Title: Muscle-specific salm knockdown versus wild type in adult Drosophila melanogaster indirect flight muscle [1-245 of 1718]

spalt major (salm) is a transcription factor that specifies the fibrillar identity of Drosophila indirect flight muscles. Here it was knocked down by RNAi in muscle, and the flight muscles were compared with wild-type flight muscles by TMT-labelled mass spectrometry. Loss of salm is known to convert flight muscle toward the tubular type typical of leg and jump muscles.

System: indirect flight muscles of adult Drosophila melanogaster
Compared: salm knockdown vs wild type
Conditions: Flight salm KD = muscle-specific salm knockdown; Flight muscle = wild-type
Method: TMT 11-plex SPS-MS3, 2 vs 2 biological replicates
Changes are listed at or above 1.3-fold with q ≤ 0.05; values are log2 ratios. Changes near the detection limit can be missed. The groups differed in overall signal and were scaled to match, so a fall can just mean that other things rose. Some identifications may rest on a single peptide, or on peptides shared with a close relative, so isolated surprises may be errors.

Of 3683 proteins tested, 855 were higher and 863 lower in “Flight salm KD” than in “Flight muscle”.

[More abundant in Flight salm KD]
l(2)efl (Lethal (2) essential for life, isoform C) [A0A0B4KEY5]: +6.0, 2/2 agree; CG11955 (Aminopeptidase) [Q95SR0]: +5.8, 2/2 agree; CG7990 (GH28883p) [Q86MQ1]: +5.1, 2/2 agree; SmydA-6 (SET and MYND domain containing, arthropod-specific, member 6) [A1ZAP0]: +5.0, 2/2 agree; Dmel\CG14657 (LD28447p) [Q9VN63]: +4.6, 2/2 agree; CG9783 (Guanylate cyclase) [A8JQT1]: +4.4, 2/2 agree; repo (Reversed polarity) [Q24477]: +4.3, 2/2 agree; A0A1B2AL87 (GEO04249p1): +4.2, 2/2 agree; sls-RA (MIP35084p1) [R4UAY6]: +4.2, 2/2 agree; DNAlig4 (DNA ligase 4) [Q8MS06]: +4.1, 2/2 agree; Dmel\CG15784 (IP13321p) [Q9W4C1]: +4.0, 2/2 agree; Dmel\CG5177 (Trehalose 6-phosphate phosphatase) [Q9VM18]: +3.7, 2/2 agree; CG8163 (Uncharacterized protein, isoform R) [M9PER6]: +3.6, 2/2 agree; CG6544 (Uncharacterized protein, isoform H) [A0A0B4LGZ7]: +3.6, 2/2 agree; SmydA-9 (SET and MYND domain containing, arthropod-specific, member 9, isoform A) [Q9W373]: +3.6, 2/2 agree; CG9338 (UPAR/Ly6 domain-containing protein CG9338) [Q9VIH9]: +3.5, 2/2 agree; DnaJ-H (DnaJ homolog, isoform A) [Q9VK35]: +3.5, 2/2 agree; CG9480 (Uncharacterized protein, isoform A) [Q9W2J5]: +3.4, 2/2 agree; Dmel\CG1146 (GH12037p) [Q9W009]: +3.3, 2/2 agree; TpnC41C (GEO08241p1) [A0A0B4K6P6]: +3.3, 2/2 agree; nvy (LD17501p) [Q9W186]: +3.3, 2/2 agree.
HDC09502 (HDC09502) [Q6ILF8]: +3.2, 2/2 agree; zormin (Zormin, isoform I) [Q0E8J3]: +3.2, 2/2 agree; dHspB8 (LD37169p) [Q9VWG1]: +3.2, 2/2 agree; fau-RB (GH08754p) [D2NUG6]: +3.2, 2/2 agree; CG12239 (CG12239-PA) [A9YIY4]: +3.2, 2/2 agree; GLS (Glutaminase, isoform C) [A1Z943]: +3.1, 2/2 agree; cmet (Kinesin-like kinetochore motor protein CENP-meta) [Q9NCG0]: +3.0, 2/2 agree; Cbp53E (Calbindin 53E, isoform B) [A0A0B4LFM0]: +3.0, 2/2 agree; Pka-R1 (Protein kinase, cAMP-dependent, regulatory subunit type 1, isoform X) [M9MS72]: +3.0, 2/2 agree; CG10188 (RE41213p) [A8WHL2]: +3.0, 2/2 agree; CG2330-RA (RH09294p) [B3DNM6]: +3.0, 2/2 agree; Dmel\CG14688 (Phytanoyl-CoA dioxygenase domain containing 1) [Q9VGY8]: +3.0, 2/2 agree; E0R971 (MIP26751p): +2.9, 2/2 agree; tmn (RE20510p) [Q8I0D4]: +2.9, 2/2 agree; CG9297 (RE64616p) [Q6NL87]: +2.9, 2/2 agree; Dmel\CG5023 (GH21596p) [Q9I7J0]: +2.9, 2/2 agree; CkIIalpha-i3 (CKII-alpha subunit interactor-3, isoform B) [Q8IRI7]: +2.9, 2/2 agree; cmb (Combover, isoform A) [Q9VU76]: +2.9, 2/2 agree; mrj (Mrj, isoform E) [A8DYF7]: +2.9, 2/2 agree; Dmel\CG16756 (lysozyme) [Q9W4C2]: +2.8, 2/2 agree; babos (Babos, isoform A) [Q9W258]: +2.8, 2/2 agree.
Tdc1 (RE04135p) [Q8MZ32]: +2.8, 2/2 agree; HspB8 (RE23625p) [Q8IQW5]: +2.8, 2/2 agree; GstE3 (FI01423p) [A1ZB68]: +2.7, 2/2 agree; anon-WO0118547.139 (ATP synthase F1 subunit epsilon) [Q9W1R6]: +2.7, 2/2 agree; veli (Protein lin-7 homolog) [Q9VBY7]: +2.7, 2/2 agree; Map205 (Microtubule-associated protein 205, isoform B) [Q8IMF5]: +2.7, 2/2 agree; dl (Dorsal, isoform F) [C7LA93]: +2.7, 2/2 agree; cact (Cactus, isoform E) [M9PD95]: +2.7, 2/2 agree; hdly (Hadley, isoform A) [Q8SXY1]: +2.7, 2/2 agree; Dmel\CG14879 (Galectin) [Q8SXU5]: +2.6, 2/2 agree; cher (Cheerio, isoform M) [A0A0B4KGT8]: +2.6, 2/2 agree; lectin-28C (Lectin type C) [Q9VLW1]: +2.6, 2/2 agree; ssp7 (GEO09608p1) [Q8IR95]: +2.6, 2/2 agree; dokb (RH45712p) [Q9VU75]: +2.5, 2/2 agree; CG44085 (RE28238p) [Q8MQP0]: +2.5, 2/2 agree; CG6108 (Uncharacterized protein, isoform D) [Q8IP76]: +2.5, 2/2 agree; rgn (BcDNA.GH11973) [Q9Y102]: +2.5, 2/2 agree; metro (Menage a trois, isoform D) [A0A0B4LF49]: +2.5, 2/2 agree; Dmel\CG5612 (RH40246p) [Q8SXF2]: +2.5, 2/2 agree; Dmel\CG11458 (Uncharacterized protein) [Q9VP98]: +2.5, 2/2 agree; Klp64D (Kinesin-like protein) [Q9VRK9]: +2.4, 2/2 agree.
Dmel\CG5001 (FI02090p) [Q9VPY9]: +2.4, 2/2 agree; Dmel\CG6569 (Uncharacterized protein, isoform B) [Q8IN21]: +2.4, 2/2 agree; CG6554 (type I protein arginine methyltransferase) [C0MJ37]: +2.4, 2/2 agree; B5RJ55 (FI07333p): +2.4, 2/2 agree; CHMP2B (Charged multivesicular body protein 2b) [Q9VRJ5]: +2.4, 2/2 agree; lcs (La costa) [O61351]: +2.4, 2/2 agree; CG32950 (Uncharacterized protein, isoform A) [Q9VBC1]: +2.4, 2/2 agree; Lsp1beta (Larval serum protein 1 beta, isoform B) [X2J8F5]: +2.4, 2/2 agree; Idgf2 (Imaginal disc growth factor 2, isoform B) [D4G7B1]: +2.4, 2/2 agree; Sh (Shaker, isoform H) [E1JJQ5]: +2.3, 2/2 agree; Dmel\CG2111 (Aminopeptidase) [Q9W2S7]: +2.3, 2/2 agree; BcDNA:RE74890 (GEO08194p1) [Q9VGW5]: +2.3, 2/2 agree; Ude (Uracil-DNA degrading factor, isoform B) [Q7KS11]: +2.3, 2/2 agree; CG13783 (IP10669p) [Q1WWB4]: +2.3, 2/2 agree; CG13013 (GH04692p) [Q9VXD7]: +2.3, 2/2 agree; Yp1 (Yolk protein 1, isoform B) [X2JD55]: +2.3, 2/2 agree; Clk-RF (AT07720p1) [G7H802]: +2.3, 2/2 agree; Ance-5 (Angiotensin-converting enzyme) [Q9W0Z1]: +2.3, 2/2 agree; sals (Sarcomere length short, isoform B) [Q9VGN4]: +2.3, 2/2 agree; Yp3-RA (FI02182p) [D3DMQ1]: +2.3, 2/2 agree; CG6043 (Uncharacterized protein, isoform P) [Q9VK08]: +2.3, 2/2 agree.
dnc (Phosphodiesterase) [E2QD73]: +2.3, 2/2 agree; D6W4L2 (Myosin light chain alkali): +2.3, 2/2 agree; Smyd5 (Protein-lysine N-trimethyltransferase SMYD5) [Q9VDD0]: +2.3, 2/2 agree; olf186-F (Olf186-F, isoform B) [E2QCH2]: +2.3, 2/2 agree; DptB (RH29451p) [Q8IGG1]: +2.3, 2/2 agree; anon-EST:fe2A9 (Uncharacterized protein, isoform A) [Q59DP4]: +2.3, 2/2 agree; Tg (Transglutaminase, isoform B) [Q8IPH0]: +2.2, 2/2 agree; Sph35 (Phenoloxidase-activating factor 2) [Q9VL01]: +2.2, 2/2 agree; Dmel\CG2082 (Uncharacterized protein, isoform C) [Q59E07]: +2.2, 2/2 agree; CG16704 (RH31195p) [Q8SY86]: +2.2, 2/2 agree; Dmel\CG31313 (GEO08217p1) [Q8SZN1]: +2.2, 2/2 agree; DmCG9981 (Phospholipid-transporting ATPase) [Q9VXG7]: +2.2, 2/2 agree; CG6972 (RH25557p) [Q8MSS4]: +2.2, 2/2 agree; Dmel\CG8066 (GEO08281p1) [Q9VFI3]: +2.2, 2/2 agree; Upf1 (Upf1, isoform B) [X2JBC1]: +2.2, 2/2 agree; Dmel\CG18067 (Uncharacterized protein, isoform A) [A1ZBU8]: +2.2, 2/2 agree; FBgn0053978 (Uncharacterized protein, isoform G) [L0MPW2]: +2.2, 2/2 agree; Dmel\CG1572 (LD04844p) [Q9VYX8]: +2.2, 2/2 agree; anon-EST:Posey161 (GEO07179p1) [Q9VHK7]: +2.2, 2/2 agree; CG10359 (GM10015p) [Q95S38]: +2.2, 2/2 agree; Yp2 (Yolk protein 2, isoform B) [X2JB25]: +2.2, 2/2 agree.
Tig (Tiggrin, isoform B) [X2JDD7]: +2.1, 2/2 agree; jing (Jing, isoform H) [E2QC63]: +2.1, 2/2 agree; mbl (Muscleblind, isoform M) [A0A0B4K782]: +2.1, 2/2 agree; Msp300 (Muscle-specific protein 300 kDa, isoform B) [M9MRD4]: +2.1, 2/2 agree; w-RA (Protein white) [D3DMD3]: +2.1, 2/2 agree; Dmel\CG6983 (Adipose-secreted signaling protein) [Q9VSK4]: +2.1, 2/2 agree; Obp99a (Odorant-binding protein 99a) [D1FYI8]: +2.1, 2/2 agree; CG1648-RB (FI07350p) [C9QP80]: +2.1, 2/2 agree; Hsp26 (Heat shock protein 26, isoform B) [X2JGG6]: +2.1, 2/2 agree; LamC (Lamin C, isoform B) [A0A0B4KFY9]: +2.1, 2/2 agree; Dmel\CG2915 (Zinc carboxypeptidase A 1) [Q0E9F9]: +2.1, 2/2 agree; HDC16224 (HDC16224) [Q6IJ06]: +2.1, 2/2 agree; RIC-3 (RIC3 acetylcholine receptor chaperone, isoform N) [E1JGP2]: +2.1, 2/2 agree; Prm (FI03688p) [A4V1N8]: +2.1, 2/2 agree; Klp61F (Microtubule dependent motor protein) [Q0PQ30]: +2.1, 2/2 agree; tea (Telomere ends associated, isoform E) [A1Z818]: +2.1, 2/2 agree; PPO3-RA (PPO3-RA protein) [S0AT10]: +2.1, 2/2 agree; Dmel\CG8888 (GH26015p) [Q7K3N4]: +2.1, 2/2 agree.

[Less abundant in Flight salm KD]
AQP (Aquaporin) [E1JH55]: -5.1, 2/2 agree; CG3257 (GH22264p) [Q95T47]: -5.0, 2/2 agree; Dmel\CG14708 (IP07109p) [Q9VGM5]: -4.6, 2/2 agree; Pcif1 (SD08128p) [Q960B9]: -4.2, 2/2 agree; ald (Altered disjunction) [B6UW08]: -4.1, 2/2 agree; CG2022-RA (FI07910p) [B5RJP1]: -3.9, 2/2 agree; Cln3 (Battenin) [Q9VVL0]: -3.5, 2/2 agree; DMG4-MB6.chr3R.35.021 (Metallothionein F, isoform A) [A0A0B4LHP3]: -3.5, 2/2 agree; ND-B8 (NADH dehydrogenase [ubiquinone] 1 alpha subcomplex subunit 2) [Q9VR00]: -3.5, 2/2 agree; Tom6 (GEO13367p1) [Q6IGW6]: -3.4, 2/2 agree; CG10167 (ADP-ribose glycohydrolase OARD1) [Q9VP69]: -3.4, 2/2 agree; CG33228-RA (IP20606p) [B3DNG1]: -3.4, 2/2 agree.
Dmel\CG17230 (GH24095p) [Q7K4X4]: -3.3, 2/2 agree; l(3)72Dr (Folate gamma-glutamyl hydrolase) [Q9VV00]: -3.3, 2/2 agree; HDC11843 (HDC11843) [Q6IKQ7]: -3.3, 2/2 agree; Dmel\CG10802 (Uncharacterized protein, isoform B) [M9PGD7]: -3.3, 2/2 agree; Pepck2 (Phosphoenolpyruvate carboxykinase [GTP]) [Q7JXB5]: -3.2, 2/2 agree; Pde8 (Phosphodiesterase 8, isoform D) [Q8MLR1]: -3.2, 2/2 agree; Dmel\CG43800 (Uncharacterized protein, isoform A) [M9PF07]: -3.1, 2/2 agree; cos (Costa, isoform B) [A0A0B4KED9]: -3.1, 2/2 agree; thw (Thawb) [Q9VI80]: -3.0, 2/2 agree; Q29QN2 (IP08218p): -3.0, 2/2 agree; nad3 (NADH-ubiquinone oxidoreductase chain 3) [J7FKZ6]: -3.0, 2/2 agree; Obp56c (Odorant-binding protein 56c) [A9QHH7]: -2.9, 2/2 agree.
Dmel\CG5646 (SD08189p) [Q9VB24]: -2.9, 2/2 agree; CYTB (Cytochrome b) [B6E0S9]: -2.9, 2/2 agree; SmydA-3 (SET and MYND domain containing, arthropod-specific, member 3, isoform C) [M9NCT1]: -2.9, 2/2 agree; Smu1 (WD40 repeat-containing protein SMU1) [Q9VE18]: -2.8, 2/2 agree; anon-WO0118547.426 (LD38634p) [Q9VHW5]: -2.8, 2/2 agree; SmydA-2 (SET and MYND domain containing, arthropod-specific, member 2) [Q9VVV8]: -2.8, 2/2 agree; Ugt37D1 (FI03416p) [Q9VJH8]: -2.8, 2/2 agree; Strn-Mlck (Stretchin-Mlck, isoform R) [A1ZA73]: -2.8, 2/2 agree; Dmel\CG6293 (LD30822p) [Q9VH02]: -2.8, 2/2 agree; Dmel\CG13954 (Uncharacterized protein, isoform C) [A1Z7U1]: -2.8, 2/2 agree; plx (Pollux, isoform F) [A0A0B4KG76]: -2.8, 2/2 agree; Treh (Trehalase) [A5XCQ7]: -2.7, 2/2 agree.
Dmel\CG30114 (Uncharacterized protein) [A1ZB49]: -2.7, 2/2 agree; COX2 (Cytochrome c oxidase subunit 2) [J9TIE4]: -2.7, 2/2 agree; CG4692-RB (FI07616p) [B5RJ63]: -2.7, 2/2 agree; TpnC4 (RH03361p) [Q8SZM6]: -2.7, 2/2 agree; sol (FI20257p1) [E1JJ98]: -2.7, 2/2 agree; HDC17116 (HDC17116) [Q6IIT8]: -2.7, 2/2 agree; Dmel\CG42749 (Uncharacterized protein, isoform C) [M9MS70]: -2.6, 2/2 agree; anon-62BCb (BcDNA.GH11112) [Q9Y107]: -2.6, 2/2 agree; Dmel\CG1208 (GH09052p) [Q8T0T6]: -2.6, 2/2 agree; Adck1 (AarF domain-containing kinase 1) [Q9W133]: -2.6, 2/2 agree; COI (Cytochrome c oxidase subunit 1) [A0A023UIB9]: -2.6, 2/2 agree; bigmax (BHLHZip transcription factor BIGMAX) [Q9GQP6]: -2.6, 2/2 agree.
A0A1B2AJQ1 (GEO13363p1): -2.6, 2/2 agree; Zasp67 (Z band alternatively spliced PDZ-motif protein 67, isoform E) [M9PEZ7]: -2.6, 2/2 agree; Minos1b (MICOS complex subunit MIC10) [Q8SY69]: -2.6, 2/2 agree; bbc-RB (FI24279p1) [U3GRY8]: -2.6, 2/2 agree; Cox17 (Cytochrome c oxidase copper chaperone) [Q9VXY5]: -2.5, 2/2 agree; lincRNA.331 (MIP12466p) [D0IQC0]: -2.5, 2/2 agree; Dmel\CG17734 (Uncharacterized protein, isoform C) [A0A0B4K6E6]: -2.5, 2/2 agree; Q8SXW2 (NADH dehydrogenase [ubiquinone] 1 alpha subcomplex subunit 1): -2.5, 2/2 agree; Dmel\CG3842 (GH10714p) [Q9W404]: -2.5, 2/2 agree; Dmel\CG13220 (GEO09659p1) [Q6NP72]: -2.5, 2/2 agree; Cyt-c1 (Cytochrome c1, isoform A) [Q9VRL0]: -2.5, 2/2 agree; CG13239 (IP04044p) [Q4V4H8]: -2.5, 2/2 agree.
CG17734 (RH54117p) [Q8SXE6]: -2.5, 2/2 agree; Mpcp1 (Phosphate carrier protein, mitochondrial) [Q7JUS9]: -2.4, 2/2 agree; Dmel\CG42782 (Uncharacterized protein, isoform A) [A0A0B4JCR3]: -2.4, 2/2 agree; Met75Cb-RA (GH08412p) [B7FNK8]: -2.4, 2/2 agree; Dmel\CG15544 (LP06141p) [Q9VA34]: -2.4, 2/2 agree; Sqor (Sulfide:quinone oxidoreductase, mitochondrial) [Q9VZF6]: -2.4, 2/2 agree; ND4 (NADH-ubiquinone oxidoreductase chain 4) [A0A0K0K2C8]: -2.4, 2/2 agree; CG34242-RA (IP16893p) [A1A6X2]: -2.4, 2/2 agree; A0A1B2AJH5 (GEO09655p1): -2.4, 2/2 agree; Dmel\CG14752 (MIP13653p) [A1Z7G2]: -2.4, 2/2 agree; Suv4-20-RA (Histone-lysine N-methyltransferase) [C7LA67]: -2.4, 2/2 agree; ND1 (NADH-ubiquinone oxidoreductase chain 1) [C7DZL9]: -2.4, 2/2 agree.
CG14439-RA (MIP04709p) [C3KGN5]: -2.4, 2/2 agree; CG14011 (AT05371p) [Q58CJ0]: -2.4, 2/2 agree; sesB (Stress-sensitive B, isoform E) [X2JB48]: -2.4, 2/2 agree; ND5 (NADH-ubiquinone oxidoreductase chain 5) [A0A1S6KX82]: -2.4, 2/2 agree; LysB (Lysozyme B, isoform B) [D3PFG8]: -2.4, 2/2 agree; anon-SAGE:Wang-018 (AB hydrolase-1 domain-containing protein) [E2QCS7]: -2.4, 2/2 agree; Dmel\CG1824 (Mitochondrial potassium channel ATP-binding subunit) [Q9VYL5]: -2.3, 2/2 agree; Dmel\CG9399 (Mitochondrial pyruvate carrier) [Q9VHB1]: -2.3, 2/2 agree; ND-B17 (GM23292p) [Q9V3W2]: -2.3, 2/2 agree; NdufA3 (NADH dehydrogenase [ubiquinone] 1 alpha subcomplex subunit 3) [Q9W380]: -2.3, 2/2 agree; SdhC (RH44771p) [Q9VGS3]: -2.3, 2/2 agree; Mpc1 (Mitochondrial pyruvate carrier) [A0A0B4KHD3]: -2.3, 2/2 agree.
Dmel\CG2818 (LD22655p) [Q9VQU3]: -2.3, 2/2 agree; ND-20 (Probable NADH dehydrogenase [ubiquinone] iron-sulfur protein 7, mitochondrial) [Q9VXK7]: -2.3, 2/2 agree; Gbs-76A (Glycogen binding subunit 76A, isoform B) [M9PCY7]: -2.2, 2/2 agree; CG13495-RA (Gustatory receptor) [B3LF59]: -2.2, 2/2 agree; Q86NR9 (RE44783p): -2.2, 2/2 agree; ATPsynG (ATP synthase, subunit G, isoform A) [Q9VKM3]: -2.2, 2/2 agree; Dmel\CG8475 (Phosphorylase b kinase regulatory subunit) [M9PCI5]: -2.2, 2/2 agree; Dmel\CG16700 (FI17861p1) [Q9VX84]: -2.2, 2/2 agree; HDC12021 (HDC12021) [Q6IKN5]: -2.2, 2/2 agree; Tom7 (Mitochondrial import receptor subunit TOM7 homolog) [Q7K036]: -2.2, 2/2 agree; Tmem126 (Transmembrane protein 126) [Q9VLM7]: -2.2, 2/2 agree; unc-104 (Uncoordinated-104, isoform G) [A0A0B4K7D4]: -2.2, 2/2 agree.
EG:171D11.2 (LD18126p) [Q8SWW9]: -2.2, 2/2 agree; BG:DS06874.7 (Uncharacterized protein) [Q7KT81]: -2.2, 2/2 agree; NTPase (NTPase, isoform F) [M9PBV2]: -2.2, 2/2 agree; Tom5 (RH17559p) [Q8IRD0]: -2.2, 2/2 agree; Dmel\CG6106 (allantoinase) [Q9VWW1]: -2.2, 2/2 agree; Dmel\CG1774 (GH08048p) [Q9V9W4]: -2.2, 2/2 agree; Dmel\CG9921 (RE16337p) [Q9VXH4]: -2.1, 2/2 agree; ATPsynC (ATP synthase, subunit C, isoform A) [Q6NN09]: -2.1, 2/2 agree; ND-B15 (NADH dehydrogenase (Ubiquinone) B15 subunit) [Q6IDF5]: -2.1, 2/2 agree; Scot (RH54340p) [Q8IGC8]: -2.1, 2/2 agree; Vajk4 (LD27203p) [Q7K0W4]: -2.1, 2/2 agree; Dmel\CG2993 (Uncharacterized protein, isoform B) [A0A0B4KGR0]: -2.1, 2/2 agree.
UQCR-Q (Cytochrome b-c1 complex subunit 8) [Q9VVH5]: -2.1, 2/2 agree; Dmel\CG34338 (Uncharacterized protein) [A8JV15]: -2.1, 2/2 agree; BVR (TA01656p1) [Q9VH72]: -2.1, 2/2 agree; Dmel\CG34260 (MD-2-related lipid-recognition domain-containing protein) [M9PFS9]: -2.1, 2/2 agree; CG16851 (Uncharacterized protein, isoform F) [M9MRJ1]: -2.1, 2/2 agree; CG9485-RB (SD23689p) [C7LAB1]: -2.1, 2/2 agree; COX4 (Cytochrome c oxidase subunit 4, isoform A) [Q9VIQ8]: -2.1, 2/2 agree; ND-MNLL (NADH dehydrogenase [ubiquinone] 1 beta subcomplex subunit 1) [Q9W3N7]: -2.1, 2/2 agree; Dmel\CG13907 (GH22266p) [Q9W0L6]: -2.1, 2/2 agree; ATP8 (ATPase 8) [F8VAB5]: -2.0, 2/2 agree; CG17323-RA (UDP-glucuronosyltransferase) [D6W4K8]: -2.0, 2/2 agree; CG6020-RA (NADH dehydrogenase [ubiquinone] 1 alpha subcomplex subunit 9, mitochondrial) [A0A024E3A5]: -2.0, 2/2 agree.
Osi12 (Osiris 12) [Q9VNN2]: -2.0, 2/2 agree; Dmel\CG7766 (Phosphorylase b kinase regulatory subunit) [B7Z134]: -2.0, 2/2 agree.

Proteins typical of tubular muscle are higher in the knockdown, including troponin C isoform TpnC41C, zormin, a Sallimus isoform and paramyosin. Respiratory-chain subunits such as ND-B8, nad3 and cytochrome b, and the import subunit Tom6, are lower. Together these fit a shift away from the mitochondria-rich fibrillar type. Many of the largest changes fall on poorly characterized proteins.